LOC100816616 NAD-dependent epimerase/dehydratase domain-containing protein in Glycine max

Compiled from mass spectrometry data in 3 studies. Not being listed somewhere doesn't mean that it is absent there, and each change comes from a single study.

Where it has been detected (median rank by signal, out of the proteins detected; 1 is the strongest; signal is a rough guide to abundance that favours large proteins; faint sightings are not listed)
  seed  no. 1200 of 3500 (1 study)
  alternative protein food  no. 1800 of 4300 (1 study)
  leaf  no. 1300 of 1900 (1 study)